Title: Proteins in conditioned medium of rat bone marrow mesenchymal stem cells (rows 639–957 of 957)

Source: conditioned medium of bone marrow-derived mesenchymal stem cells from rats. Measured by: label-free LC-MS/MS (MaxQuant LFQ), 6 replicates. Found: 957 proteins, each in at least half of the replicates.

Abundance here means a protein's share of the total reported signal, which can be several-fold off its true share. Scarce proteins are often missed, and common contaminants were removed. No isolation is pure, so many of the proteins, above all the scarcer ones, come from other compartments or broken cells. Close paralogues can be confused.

CD81 antigen (NP_037219.1): 38 ppm; Nardilysin (Nrdc) [P47245]: 38 ppm, known location: mitochondrion and cell projection; Progranulin (Grn) [P23785]: 38 ppm, known location: secreted and lysosome; N-acetylglucosamine-1-phosphotransferase subunit gamma precursor (NP_001093963.1): 38 ppm; cartilage intermediate layer protein 2 isoform X1 (XP_006252964.1): 38 ppm; SUMO-conjugating enzyme UBC9 (Ube2i) [P63281]: 38 ppm, known location: nucleus and cytoplasm; band 4.1-like protein 2 isoform X6 (XP_003753193.1): 38 ppm; Dynactin subunit 2 (Dctn2) [Q6AYH5]: 37 ppm, known location: cytoplasm and cytoskeleton; Carbonyl reductase [NADPH] 1 (Cbr1) [P47727]: 37 ppm, known location: cytoplasm; semaphorin-7A precursor (NP_001101623.1): 37 ppm; peptidyl-prolyl cis-trans isomerase FKBP3 (NP_001100206.2): 37 ppm; transportin-1 isoform X1 (XP_008758890.1): 37 ppm; 26S proteasome non-ATPase regulatory subunit 2 (Psmd2) [Q4FZT9]: 37 ppm; Follistatin (Fst) [P21674]: 37 ppm, known location: secreted and nucleus; Methylosome subunit pICln (Clns1a) [Q04753]: 37 ppm, known location: cytoplasm and cytosol; Reticulon-4 (Rtn4) [Q9JK11]: 37 ppm, known location: endoplasmic reticulum and cell membrane; Translin-associated protein X (Tsnax) [Q9JHB5]: 36 ppm, known location: cytoplasm and perinuclear region.
ERO1-like protein alpha (Ero1a) [Q8R4A1]: 36 ppm, known location: endoplasmic reticulum and Golgi; Ezrin (Ezr) [P31977]: 36 ppm, known location: apical cell membrane and cell projection; Nuclear ubiquitous casein and cyclin-dependent kinase substrate 1 (Nucks1) [Q9EPJ0]: 36 ppm, known location: nucleus and chromosome; glutaminyl-peptide cyclotransferase (NP_001128029.1): 36 ppm; Small ribosomal subunit protein uS3 (Rps3) [P62909]: 36 ppm, known location: cytoplasm and nucleus; Vesicle-associated membrane protein-associated protein A (Vapa) [Q9Z270]: 36 ppm, known location: endoplasmic reticulum and cell membrane; disintegrin and metalloproteinase domain-containing protein 19 precursor (NP_001153700.1): 36 ppm; 10 kDa heat shock protein, mitochondrial (NP_037098.1): 35 ppm; Protein phosphatase 3 catalytic subunit alpha (Ppp3ca) [P63329]: 35 ppm, known location: cytoplasm and cell membrane; AP-2 complex subunit sigma (Ap2s1) [P62744]: 35 ppm, known location: cell membrane and membrane; Histone-binding protein RBBP7 (Rbbp7) [Q71UF4]: 35 ppm, known location: nucleus; microtubule-actin cross-linking factor 1 isoform X11 (XP_008762266.1): 35 ppm; Integrin beta-1 (Itgb1) [P49134]: 35 ppm, known location: cell membrane and cell projection; protein canopy homolog 4 (NP_001102322.1): 35 ppm; receptor-type tyrosine-protein phosphatase delta isoform X32 (XP_006225442.1): 35 ppm; Delta-aminolevulinic acid dehydratase (Alad) [P06214]: 34 ppm, known location: cytoplasm and cytosol; kinectin isoform X10 (XP_008768836.1): 34 ppm.
calumenin isoform b precursor (NP_001029070.1): 34 ppm; inorganic pyrophosphatase (NP_001094304.1): 33 ppm; Heterogeneous nuclear ribonucleoprotein A3 (Hnrnpa3) [Q6URK4]: 33 ppm, known location: nucleus; Alpha-parvin (Parva) [Q9HB97]: 33 ppm, known location: cell junction and focal adhesion; Mitogen-activated protein kinase 1 (Mapk1) [P63086]: 33 ppm, known location: cytoplasm and cytoskeleton; Collagen alpha-1(II) chain (Col2a1) [P05539]: 33 ppm, known location: secreted and extracellular space; enhancer of rudimentary homolog isoform X1 (XP_006240352.1): 32 ppm; Kinesin-1 heavy chain (Kif5b) [Q2PQA9]: 32 ppm, known location: cytoplasm and cytoskeleton; COP9 signalosome complex subunit 3 (Cops3) [Q68FW9]: 32 ppm, known location: cytoplasm and nucleus; Plasma protease C1 inhibitor (Serping1) [Q6P734]: 32 ppm, known location: secreted; Lamin-B1 (Lmnb1) [P70615]: 32 ppm, known location: nucleus; Dynein light chain 1, cytoplasmic (Dynll1) [P63170]: 31 ppm, known location: cytoplasm and cytoskeleton; THO complex subunit 4 isoform X1 (XP_006247987.1): 31 ppm; NAD(P)H dehydrogenase [quinone] 1 (Nqo1) [P05982]: 31 ppm, known location: cytoplasm and cytosol; AP-2 complex subunit alpha-1 isoform X4 (XP_006229127.1): 31 ppm; bone morphogenetic protein 1 precursor (NP_112613.1): 31 ppm; alpha-L-iduronidase precursor (NP_001165555.1): 30 ppm.
LIM domain only protein 7 isoform X12 (XP_006252463.1): 30 ppm; matrix metalloproteinase-19 precursor (NP_001100629.1): 30 ppm; NHL repeat-containing protein 3 (XP_008773370.1): 30 ppm; Echinoderm microtubule-associated protein-like 1 (Eml1) [Q4V8C3]: 30 ppm, known location: cytoplasm and perinuclear region; Peptidyl-prolyl cis-trans isomerase D (Ppid) [Q6DGG0]: 30 ppm, known location: cytoplasm and nucleus; Lysosome-associated membrane glycoprotein 2 (Lamp2) [P17046]: 30 ppm, known location: lysosome and endosome membrane; NSFL1 cofactor p47 (Nsfl1c) [O35987]: 30 ppm, known location: nucleus and Golgi; adenylosuccinate lyase (NP_001123975.1): 29 ppm; Barrier-to-autointegration factor (Banf1) [Q9R1T1]: 29 ppm, known location: nucleus and chromosome; Acidic leucine-rich nuclear phosphoprotein 32 family member A (Anp32a) [P49911]: 29 ppm, known location: nucleus and cytoplasm; platelet-activating factor acetylhydrolase isoform X2 (XP_008765078.1): 29 ppm; Phospholysine phosphohistidine inorganic pyrophosphate phosphatase (Lhpp) [Q5I0D5]: 29 ppm, known location: cytoplasm and nucleus; Astrocytic phosphoprotein PEA-15 (Pea15) [Q5U318]: 28 ppm, known location: cytoplasm; Protein FAM3C (Fam3c) [Q810F4]: 28 ppm, known location: secreted and cytoplasmic vesicle; ubiquitin-conjugating enzyme E2 H (NP_001165598.1): 28 ppm; importin-9 (NP_001100650.1): 28 ppm; Ornithine aminotransferase, mitochondrial (Oat) [P04182]: 28 ppm, known location: mitochondrion.
Myosin phosphatase Rho-interacting protein (Mprip) [Q9ERE6]: 28 ppm, known location: cytoplasm and cytoskeleton; AP-1 complex subunit beta-1 (Ap1b1) [P52303]: 28 ppm, known location: Golgi and cytoplasmic vesicle; Coronin-1B (Coro1b) [O89046]: 27 ppm, known location: cytoplasm and cytoskeleton; Protein-lysine 6-oxidase (Lox) [P16636]: 27 ppm, known location: secreted and extracellular space; protein FAM49B isoform X2 (XP_008763723.1): 27 ppm; Protein mago nashi homolog (Magoh) [Q27W02]: 27 ppm, known location: nucleus and cytoplasm; EF-hand domain-containing protein D2 (Efhd2) [Q4FZY0]: 27 ppm, known location: membrane raft; melanoma inhibitory activity protein 3 isoform X1 (XP_001064186.2): 27 ppm; CCHC-type zinc finger nucleic acid binding protein (Cnbp) [P62634]: 27 ppm, known location: nucleus and cytoplasm; tropomodulin-3 (NP_001011997.1): 27 ppm; Eukaryotic translation initiation factor 2 subunit 1 (Eif2s1) [P68101]: 27 ppm, known location: cytoplasm and stress granule; AP-1 complex subunit gamma-1 (NP_604455.1): 27 ppm; Eukaryotic translation initiation factor 3 subunit H (Eif3h) [Q6P9U8]: 26 ppm, known location: cytoplasm; TAR DNA-binding protein 43 (NP_001011979.1): 26 ppm; Exportin-1 (Xpo1) [Q80U96]: 26 ppm, known location: cytoplasm and nucleus; amyloid-like protein 2 isoform 2 precursor (NP_071965.1): 26 ppm; 14 kDa phosphohistidine phosphatase (NP_001100028.2): 26 ppm.
collagen alpha-1(VIII) chain precursor (NP_001100570.1): 26 ppm; Ubiquitin-like modifier-activating enzyme 1 (Uba1) [Q5U300]: 26 ppm, known location: cytoplasm and mitochondrion; angiogenin precursor (NP_001006993.1): 26 ppm; soluble scavenger receptor cysteine-rich domain-containing protein SSC5D precursor (NP_001128017.1): 26 ppm; heterogeneous nuclear ribonucleoprotein C isoform X6 (XP_008768734.1): 26 ppm; Thy-1 membrane glycoprotein (Thy1) [P01830]: 26 ppm, known location: cell membrane; SERPINE1 mRNA-binding protein 1 (Serbp1) [Q6AXS5]: 25 ppm, known location: cytoplasm and nucleus; Glycogen phosphorylase, brain form (Pygb) [P53534]: 25 ppm; Clathrin light chain A (Clta) [P08081]: 25 ppm, known location: cytoplasmic vesicle membrane and membrane; ceroid-lipofuscinosis, neuronal 5 precursor (NP_001178618.1): 25 ppm; 26S proteasome non-ATPase regulatory subunit 1 (Psmd1) [O88761]: 25 ppm; Ras-related C3 botulinum toxin substrate 1 (Rac1) [Q6RUV5]: 25 ppm, known location: cell membrane and melanosome; Microtubule-associated protein 1B (Map1b) [P15205]: 25 ppm, known location: cytoplasm and cytoskeleton; GTP-binding nuclear protein Ran (Ran/Rasl2-9) [P62828]: 25 ppm, known location: nucleus and cytoplasm; Platelet-activating factor acetylhydrolase IB subunit alpha2 (Pafah1b2) [O35264]: 25 ppm, known location: cytoplasm; leukemia inhibitory factor isoform X1 (XP_006251426.1): 25 ppm; vasorin precursor (NP_001102852.1): 25 ppm.
HHIP-like protein 1 (XP_343108.4): 25 ppm; C-C motif chemokine 7 (Ccl7) [Q9QXY8]: 24 ppm, known location: secreted; Transforming protein RhoA (Rhoa) [P61589]: 24 ppm, known location: cell membrane and cytoplasm; T-complex protein 1 subunit zeta (NP_001028856.1): 24 ppm; Prolyl endopeptidase (Prep) [O70196]: 24 ppm, known location: cytoplasm; Soluble calcium-activated nucleotidase 1 (Cant1) [Q8K4Y7]: 24 ppm, known location: endoplasmic reticulum and Golgi; polymerase I and transcript release factor (NP_001099311.1): 24 ppm; probable aminopeptidase NPEPL1 (NP_001101276.1): 24 ppm; vacuolar protein sorting-associated protein 26B (NP_001100279.1): 24 ppm; Glutathione S-transferase Mu 2 (Gstm2/Gstm7/Gstm4) [P08010]: 24 ppm, known location: cytoplasm; Arylsulfatase B (Arsb) [P50430]: 24 ppm, known location: lysosome and cell surface; RNA-binding protein 8A (Rbm8a) [Q27W01]: 23 ppm, known location: nucleus and cytoplasm; von Willebrand factor A domain-containing protein 5A (Vwa5a) [Q75WE7]: 23 ppm; Heterogeneous nuclear ribonucleoprotein Q (Syncrip) [Q7TP47]: 23 ppm, known location: nucleus and nucleoplasm; programmed cell death protein 5 isoform X2 (XP_006228959.1): 23 ppm; Omega-amidase NIT2 (Nit2) [Q497B0]: 23 ppm, known location: cytoplasm; 3'(2'),5'-bisphosphate nucleotidase 1 (Bpnt1) [Q9Z1N4]: 23 ppm.
Protein CutA (Cuta) [Q6MGD0]: 23 ppm; Small ribosomal subunit protein eS28 (Rps28) [P62859]: 23 ppm, known location: cytoplasm and cytosol; Galectin-3 (Lgals3) [P08699]: 22 ppm, known location: cytoplasm and nucleus; Small ubiquitin-related modifier 1 (Sumo1) [Q5I0H3]: 22 ppm, known location: nucleus and cytoplasm; Lipoma-preferred partner homolog (Lpp) [Q5XI07]: 22 ppm, known location: nucleus and cytoplasm; Aldehyde dehydrogenase family 16 member A1 (Aldh16a1) [Q3T1L0]: 22 ppm; Syntaxin-7 (Stx7) [O70257]: 22 ppm, known location: early endosome membrane; coatomer subunit zeta-2 (NP_001101764.1): 22 ppm; eukaryotic translation initiation factor 3 subunit M (NP_001161995.1): 22 ppm; Xaa-Pro aminopeptidase 1 (Xpnpep1) [O54975]: 22 ppm, known location: cytoplasm; sorting nexin-12 (NP_001102287.2): 22 ppm; Prolyl 3-hydroxylase 1 (P3h1) [Q9R1J8]: 21 ppm, known location: endoplasmic reticulum and secreted; Adenosylhomocysteinase (Ahcy) [P10760]: 21 ppm, known location: cytoplasm and melanosome; Prefoldin subunit 2 (Pfdn2) [B0BN18]: 21 ppm, known location: nucleus and cytoplasm; Growth factor receptor-bound protein 2 (Grb2) [P62994]: 21 ppm, known location: nucleus and cytoplasm; proteasome activator complex subunit 1 (NP_058960.2): 21 ppm; COP9 signalosome complex subunit 8 (Cops8) [Q6P4Z9]: 21 ppm, known location: cytoplasm and nucleus.
Catenin beta-1 (Ctnnb1) [Q9WU82]: 21 ppm, known location: cytoplasm and nucleus; N-acylglucosamine 2-epimerase (Renbp) [P51607]: 21 ppm; semaphorin-3B isoform X1 (XP_008764773.1): 21 ppm; thrombospondin-4 precursor (NP_058829.1): 21 ppm; Vacuolar protein sorting-associated protein 26A (Vps26a) [Q6AY86]: 21 ppm, known location: cytoplasm and endosome membrane; Histone H1.5 (H1-5) [D3ZBN0]: 20 ppm, known location: nucleus and chromosome; Eukaryotic translation initiation factor 6 (Eif6) [Q3KRD8]: 20 ppm, known location: cytoplasm and nucleus; Fibulin-5 (Fbln5) [Q9WVH8]: 20 ppm, known location: secreted and extracellular space; Heterogeneous nuclear ribonucleoprotein F (Hnrnpf) [Q794E4]: 20 ppm, known location: nucleus and nucleoplasm; prefoldin subunit 5 (NP_001100264.2): 20 ppm; High mobility group protein HMG-I/HMG-Y (Hmga1) [Q8K585]: 20 ppm, known location: nucleus and chromosome; Leucine-rich repeat transmembrane protein FLRT2 (Flrt2) [D3ZTV3]: 20 ppm, known location: cell membrane and endoplasmic reticulum; Crk-like protein (Crkl) [Q5U2U2]: 20 ppm; COP9 signalosome complex subunit 7a isoform 1 (NP_001157563.1): 20 ppm; Gamma-glutamyl hydrolase (Ggh) [Q62867]: 20 ppm, known location: secreted and extracellular space; Deoxyribonuclease-2-alpha (Dnase2) [Q9QZK8]: 20 ppm, known location: lysosome; Serine/threonine-protein kinase PAK 1 (Pak1) [P35465]: 20 ppm, known location: cytoplasm and cell junction.
catenin alpha-1 (NP_001007146.1): 20 ppm; Interleukin enhancer-binding factor 3 (Ilf3) [Q9JIL3]: 19 ppm, known location: nucleus and nucleolus; prolyl 4-hydroxylase subunit alpha-2 isoform X2 (XP_006246364.1): 19 ppm; small nuclear ribonucleoprotein E (NP_001258166.1): 19 ppm; UPF0568 protein C14orf166 homolog isoform X2 (XP_006251700.1): 18 ppm; 1-phosphatidylinositol 4,5-bisphosphate phosphodiesterase delta-1 (Plcd1) [P10688]: 18 ppm; Nucleotide exchange factor SIL1 (Sil1) [Q6P6S4]: 18 ppm, known location: endoplasmic reticulum; beta-galactosidase-1-like protein isoform X1 (XP_008765446.1): 18 ppm; Prostaglandin E synthase 3 (Ptges3) [P83868]: 18 ppm, known location: cytoplasm; LRP chaperone MESD (Mesd) [Q5U2R7]: 18 ppm, known location: endoplasmic reticulum; Y-box-binding protein 1 (Ybx1) [P62961]: 18 ppm, known location: cytoplasm and nucleus; Hepatoma-derived growth factor-related protein 3 (Hdgfl3) [Q923W4]: 18 ppm, known location: nucleus; Proliferating cell nuclear antigen (Pcna) [P04961]: 18 ppm, known location: nucleus; Chitinase domain-containing protein 1 (Chid1) [A0JPQ9]: 18 ppm, known location: secreted and lysosome; Platelet-derived growth factor subunit A (Pdgfa) [P28576]: 18 ppm, known location: secreted; glucosamine-6-phosphate isomerase 2 (NP_001099475.1): 17 ppm; acylphosphatase-1 isoform X1 (XP_006240370.1): 17 ppm.
glutathione S-transferase omega-1 (NP_001007603.1): 17 ppm; splicing factor U2AF 65 kDa subunit isoform X1 (XP_006228382.1): 17 ppm; Heme oxygenase 1 (Hmox1) [P06762]: 17 ppm, known location: endoplasmic reticulum; Neuroplastin (Nptn) [P97546]: 16 ppm, known location: cell membrane and postsynaptic density; Serine/threonine-protein phosphatase 2A catalytic subunit alpha isoform (Ppp2ca/Ppp2cb) [P63331]: 16 ppm, known location: cytoplasm and nucleus; four and a half LIM domains protein 3 (NP_001101449.1): 16 ppm; glucosylceramidase precursor (NP_001121111.1): 16 ppm; prefoldin subunit 4 (XP_003749684.1): 16 ppm; COP9 signalosome complex subunit 6 (NP_001100599.1): 16 ppm; Calpain-1 catalytic subunit (Capn1) [P97571]: 16 ppm, known location: cytoplasm and cell membrane; protein transport protein Sec24D isoform X2 (XP_006233334.1): 16 ppm; protein PBDC1 (NP_001102288.1): 16 ppm; Cell growth regulator with EF hand domain protein 1 (Cgref1) [P97586]: 16 ppm, known location: secreted; Pre-mRNA-processing factor 19 (Prpf19) [Q9JMJ4]: 16 ppm, known location: nucleus and nucleoplasm; Amino acid transporter heavy chain SLC3A2 (Slc3a2) [Q794F9]: 16 ppm, known location: apical cell membrane and cell membrane; N-acetylneuraminate lyase (Npl) [Q66H59]: 16 ppm, known location: cytoplasm; Cytochrome P450 2G1 (Cyp2g1) [P10610]: 16 ppm, known location: endoplasmic reticulum and microsome membrane.
Insulin-degrading enzyme (Ide) [P35559]: 15 ppm, known location: cytoplasm and cytosol; eukaryotic translation initiation factor 3 subunit F (NP_001264231.1): 15 ppm; plexin-B2 isoform X1 (XP_008763951.1): 15 ppm; Eukaryotic peptide chain release factor subunit 1 (Etf1) [Q5U2Q7]: 15 ppm, known location: cytoplasm; protein transport protein Sec24C isoform X2 (XP_006251721.1): 15 ppm; Eukaryotic translation initiation factor 5 (Eif5) [Q07205]: 15 ppm, known location: cytoplasm; cation-independent mannose-6-phosphate receptor precursor (NP_036888.1): 15 ppm; BAG family molecular chaperone regulator 2 (NP_001121667.1): 14 ppm; Plasma alpha-L-fucosidase (Fuca2) [Q6AYS4]: 14 ppm, known location: secreted; Beta-glucuronidase (Gusb) [P06760]: 14 ppm, known location: lysosome; retinal rod rhodopsin-sensitive cGMP 3,5-cyclic phosphodiesterase subunit delta (NP_001102276.1): 14 ppm; V-type proton ATPase catalytic subunit A isoform X1 (XP_006248411.1): 14 ppm; huntingtin-interacting protein 1 isoform X3 (XP_006249162.1): 14 ppm; Eukaryotic translation initiation factor 3 subunit J (Eif3j) [A0JPM9]: 14 ppm, known location: cytoplasm; cartilage-associated protein isoform X1 (XP_006244054.1): 14 ppm; Syntenin-1 (Sdcbp) [Q9JI92]: 14 ppm, known location: cell junction and focal adhesion; DCC-interacting protein 13-alpha isoform X2 (XP_008769245.1): 14 ppm.
nucleoplasmin-3 (XP_577868.2): 14 ppm; m7GpppX diphosphatase (Dcps) [Q8K4F7]: 14 ppm, known location: cytoplasm and nucleus; AP-3 complex subunit delta-1 (NP_001094189.1): 14 ppm; Alpha-centractin (Actr1a) [P85515]: 14 ppm, known location: cytoplasm and cytoskeleton; Calcineurin subunit B type 1 (Ppp3r1) [P63100]: 14 ppm, known location: cytoplasm and cytosol; 26S proteasome non-ATPase regulatory subunit 3 (NP_001008282.1): 14 ppm; eukaryotic peptide chain release factor GTP-binding subunit ERF3A isoform X2 (XP_003750811.1): 13 ppm; Fatty acid synthase (Fasn) [P12785]: 13 ppm, known location: cytoplasm and melanosome; nucleoredoxin isoform X1 (XP_006246969.1): 12 ppm; UDP-N-acetylhexosamine pyrophosphorylase isoform X2 (XP_006250285.1): 12 ppm; laminin subunit alpha-5 precursor (NP_001178538.1): 12 ppm; Apoptosis-inducing factor 1, mitochondrial (Aifm1) [Q9JM53]: 12 ppm, known location: mitochondrion and cytoplasm; Phosducin-like protein 3 (Pdcl3) [Q4KLJ8]: 12 ppm, known location: cytoplasm and perinuclear region; Hippocalcin-like protein 1 (Hpcal1) [P62749]: 12 ppm, known location: membrane; Selenoprotein F (Selenof) [Q923V8]: 12 ppm, known location: endoplasmic reticulum; cytoplasmic dynein 1 intermediate chain 2 isoform X2 (XP_006234408.1): 12 ppm; protein shisa-5 isoform X2 (XP_006243823.1): 12 ppm.
Ubiquitin-conjugating enzyme E2 B (Ube2b) [P63149]: 12 ppm, known location: cell membrane and nucleus; Histone H1.4 (H1-4) [P15865]: 12 ppm, known location: nucleus and chromosome; Phosphatidylinositol transfer protein beta isoform (Pitpnb) [P53812]: 12 ppm, known location: Golgi and endoplasmic reticulum; 26S proteasome non-ATPase regulatory subunit 7 (NP_001100896.1): 12 ppm; NAD(P)H-hydrate epimerase (Naxe) [B0BNM1]: 11 ppm, known location: mitochondrion and secreted; polypeptide N-acetylgalactosaminyltransferase 2 isoform X1 (XP_008770827.1): 11 ppm; Protein O-glucosyltransferase 3 (Poglut3) [Q566E5]: 11 ppm, known location: endoplasmic reticulum; Gamma-aminobutyric acid receptor-associated protein (Gabarap/Gabarapl1) [P60517]: 11 ppm, known location: cytoplasmic vesicle and autophagosome membrane; Tubulin beta-4B chain (Tubb4b) [Q6P9T8]: 11 ppm, known location: cytoplasm and cytoskeleton; Protein ERGIC-53 (Lman1) [Q62902]: 11 ppm, known location: endoplasmic reticulum and Golgi; eukaryotic translation initiation factor 2A isoform X1 (XP_006232450.1): 11 ppm; RNA-binding motif protein, X chromosome retrogene-like (Rbmxrtl/Rbmx) [P84586]: 11 ppm, known location: nucleus; Tumor protein D54 (Tpd52l2) [Q6PCT3]: 11 ppm; Fumarate hydratase, mitochondrial (Fh) [P14408]: 11 ppm, known location: mitochondrion and cytoplasm; Phospholipase A-2-activating protein (Plaa) [P54319]: 11 ppm, known location: nucleus and cytoplasm; Integral membrane protein 2B (Itm2b) [Q5XIE8]: 11 ppm, known location: Golgi and cell membrane; 26S proteasome non-ATPase regulatory subunit 12 (NP_001005875.1): 10 ppm.
Glycine cleavage system H protein, mitochondrial (Gcsh) [Q5I0P2]: 10 ppm, known location: mitochondrion; Fructose-bisphosphate aldolase C (Aldoc) [P09117]: 10 ppm; magnesium-dependent phosphatase 1 (NP_001099509.1): 10 ppm; Lamina-associated polypeptide 2, isoform beta (Tmpo) [Q62733]: 9.8 ppm, known location: nucleus and chromosome; SPARC-related modular calcium-binding protein 2 precursor (NP_001099685.1): 9.8 ppm; Hyaluronidase-1 (Hyal1) [Q76HN1]: 9.8 ppm, known location: secreted and lysosome; Thioredoxin, mitochondrial (Txn2) [P97615]: 9.6 ppm, known location: mitochondrion; peptidyl-prolyl cis-trans isomerase NIMA-interacting 4 isoform X2 (XP_003754822.1): 9.6 ppm; CD44 antigen (Cd44) [P26051]: 9.6 ppm, known location: cell membrane and cell projection; bolA-like protein 2 (XP_002728851.1): 9.4 ppm; Cysteine and glycine-rich protein 2 (Csrp2) [Q62908]: 9.4 ppm, known location: nucleus; Glucose-6-phosphate 1-dehydrogenase (G6pdx) [P05370]: 9.3 ppm, known location: cytoplasm and cytosol; polyadenylate-binding protein-interacting protein 1 isoform X1 (XP_008759002.1): 9.2 ppm; selenoprotein M precursor (NP_001108485.1): 9.1 ppm; Triokinase/FMN cyclase (Tkfc) [Q4KLZ6]: 9.1 ppm; BRO1 domain-containing protein BROX (Brox) [Q4V8K5]: 9 ppm, known location: nucleus; Alpha-mannosidase 2 (Man2a1) [P28494]: 8.9 ppm, known location: Golgi.
signal recognition particle 9 kDa protein (NP_001119567.1): 8.8 ppm; Small ribosomal subunit protein uS17 (Rps11) [P62282]: 8.8 ppm, known location: cytoplasm and nucleus; Lysosomal thioesterase PPT2 (Ppt2) [O70489]: 8.8 ppm, known location: lysosome; non-histone chromosomal protein HMG-17 (XP_003752945.1): 8.7 ppm; tumor protein D52 (NP_001099891.1): 8.5 ppm; putative deoxyribose-phosphate aldolase (XP_003754006.1): 8.4 ppm; myosin light chain kinase, smooth muscle isoform X3 (XP_008766934.1): 8.4 ppm; cytokine receptor-like factor 1 precursor (NP_001099544.1): 8.4 ppm; Microtubule-associated protein 1A (Map1a) [P34926]: 8.3 ppm, known location: cytoplasm and cytoskeleton; Cytosolic acyl coenzyme A thioester hydrolase (Acot7) [Q64559]: 8 ppm, known location: cytoplasm and cytosol; Valine--tRNA ligase (Vars1) [Q04462]: 7.9 ppm; chromobox protein homolog 1 isoform X2 (XP_006247297.1): 7.9 ppm; Major vault protein (Mvp) [Q62667]: 7.8 ppm, known location: cytoplasm and nucleus; eukaryotic translation initiation factor 4B (NP_001008325.1): 7.8 ppm; 26S proteasome non-ATPase regulatory subunit 6 (NP_942025.1): 7.7 ppm; glutathione S-transferase alpha-3 isoform X2 (XP_006244721.2): 7.7 ppm; diablo homolog, mitochondrial-like isoform X2 (XP_008774321.1): 7.7 ppm.
sialate O-acetylesterase precursor (NP_001102229.1): 7.4 ppm; Cadherin-2 (Cdh2) [Q9Z1Y3]: 7.3 ppm, known location: cell membrane and sarcolemma; Succinyl-CoA:3-ketoacid coenzyme A transferase 1, mitochondrial (Oxct1) [B2GV06]: 7.3 ppm, known location: mitochondrion; collagen alpha-1(XVI) chain isoform X6 (XP_006239015.1): 7.2 ppm; Endoplasmic reticulum protein SC65 (P3h4) [Q64375]: 7.2 ppm, known location: endoplasmic reticulum; serine/arginine-rich splicing factor 1 (NP_001103022.1): 7.1 ppm; CCN family member 4 (Ccn4) [Q99PP0]: 7 ppm, known location: secreted; fibrillin-2 precursor (NP_114014.1): 6.9 ppm; Small ribosomal subunit protein uS5 (Rps2) [P27952]: 6.9 ppm, known location: cytoplasm and nucleus; probable D-tyrosyl-tRNA(Tyr) deacylase 2 (NP_001102451.1): 6.7 ppm; Microtubule-associated protein 1 light chain 3 beta (Map1lc3b) [Q62625]: 6.7 ppm, known location: cytoplasmic vesicle and autophagosome membrane; target of Myb protein 1 (NP_001008366.1): 6.6 ppm; cofilin-2 isoform X1 (XP_006240166.1): 6.5 ppm; Microtubule-associated protein 6 (Map6) [Q63560]: 6.2 ppm, known location: cytoplasm and cytoskeleton; Eukaryotic translation initiation factor 3 subunit E (Eif3e) [Q641X8]: 6.1 ppm, known location: cytoplasm and nucleus; vasodilator-stimulated phosphoprotein (NP_001101945.2): 6 ppm; Epsilon-sarcoglycan (Sgce) [Q6YAT4]: 5.9 ppm, known location: cell membrane and sarcolemma.
Inosine triphosphate pyrophosphatase (Itpa) [D3ZW55]: 5.9 ppm, known location: cytoplasm; prefoldin subunit 3 isoform X2 (XP_006229707.1): 5.8 ppm; Bone morphogenetic protein 3 (Bmp3) [P49002]: 5.7 ppm, known location: secreted; heme-binding protein 2 (NP_001100985.1): 5.5 ppm; alpha-galactosidase A (NP_001102290.2): 5.5 ppm; tenascin precursor (NP_446313.1): 5.5 ppm; pentraxin-related protein PTX3 precursor (NP_001103006.1): 5.5 ppm; selenide, water dikinase 1 isoform X1 (XP_006254328.1): 5.3 ppm; Heterogeneous nuclear ribonucleoprotein U (Hnrnpu) [Q6IMY8]: 5.2 ppm, known location: nucleus and chromosome; Small ribosomal subunit protein uS9 (Rps16) [P62250]: 5.1 ppm, known location: cytoplasm and nucleus; Eukaryotic initiation factor 4A-II (Eif4a2) [Q5RKI1]: 4.9 ppm; Stanniocalcin-2 (Stc2) [Q9R0K8]: 4.8 ppm, known location: secreted; Aminopeptidase N (Anpep) [P15684]: 4.7 ppm, known location: cell membrane; Glutathione S-transferase theta-2 (Gstt2) [P30713]: 4.7 ppm, known location: cytoplasm and cytosol; Autotaxin (Enpp2) [Q64610]: 4.6 ppm, known location: secreted; tubulin-folding cofactor B (XP_008757486.1): 4.6 ppm; DnaJ homolog subfamily C member 10 (Dnajc10) [Q498R3]: 4.3 ppm, known location: endoplasmic reticulum.
Eukaryotic translation initiation factor 5B (Eif5b) [B2GUV7]: 3.9 ppm, known location: cytoplasm; Aspartate--tRNA ligase, cytoplasmic (Dars1) [P15178]: 3.9 ppm, known location: cytoplasm; cullin-1 isoform X1 (XP_006236473.1): 3.8 ppm; importin-4 (NP_001099508.1): 3.8 ppm; small nuclear ribonucleoprotein Sm D2 (NP_001102869.1): 3.7 ppm; Prolargin (Prelp) [Q9EQP5]: 3.6 ppm, known location: secreted and extracellular space; angiopoietin-related protein 2 precursor (NP_598253.1): 3.6 ppm; Cullin-3 (Cul3) [B5DF89]: 3.6 ppm, known location: nucleus and Golgi; 26S proteasome non-ATPase regulatory subunit 5 isoform X1 (XP_006234032.1): 3.3 ppm; Tissue factor pathway inhibitor (Tfpi) [Q02445]: 3.2 ppm, known location: secreted; Translation initiation factor eIF2B subunit epsilon (Eif2b5) [Q64350]: 2.9 ppm, known location: cytoplasm and cytosol; CCA tRNA nucleotidyltransferase 1, mitochondrial isoform X1 (XP_008761415.1): 2.8 ppm; Small ribosomal subunit protein eS10 (Rps10) [P63326]: 2.4 ppm, known location: cytoplasm and nucleus.